Title: Rattus norvegicus Daam2, Dishevelled associated activator of morphogenesis 2 [A0A0G2K988]

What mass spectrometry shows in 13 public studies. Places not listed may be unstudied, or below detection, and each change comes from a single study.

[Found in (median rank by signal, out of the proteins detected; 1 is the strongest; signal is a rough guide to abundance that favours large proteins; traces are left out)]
- cerebellar white matter  rank 1700 of 4900 (1 study)
- glomerulus  rank 2000 of 6200 (1 study)
- spinal cord  rank 2300 of 6700 (2 studies, 980 to 3700)
- frontal cortex  rank 2500 of 6700 (1 study)
- cerebellum molecular layer  rank 2500 of 5100 (1 study)
- hippocampus  rank 2900 of 5600 (5 studies, 1600 to 5200)
- nucleus accumbens  rank 2900 of 5900 (2 studies, 2600 to 3200)
- trigeminal ganglion  rank 3000 of 4800 (1 study)

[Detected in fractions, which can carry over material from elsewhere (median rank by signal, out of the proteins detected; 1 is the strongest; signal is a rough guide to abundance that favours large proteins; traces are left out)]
- frontal cortex, synaptosomes  rank 2000 of 6700 (1 study)

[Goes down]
- hippocampus of 8.5-month-old male rats; NHE6 knockout vs wild type: 1.5× (n=7)

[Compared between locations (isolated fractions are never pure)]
- Rattus norvegicus; tubules vs glomeruli, after ex vivo perifusion: 16× lower (n=3)